## Cavia porcellus ATP5PD ATP synthase subunit d, mitochondrial

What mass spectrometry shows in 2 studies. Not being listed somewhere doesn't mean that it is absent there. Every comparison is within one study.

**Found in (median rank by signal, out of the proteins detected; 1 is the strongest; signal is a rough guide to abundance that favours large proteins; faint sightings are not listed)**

  cochlea [#290 of 1300 (1 study)]
  retina [#840 of 6600 (1 study)]
  sclera [#850 of 6100 (1 study)]
  choroid [#980 of 6700 (1 study)]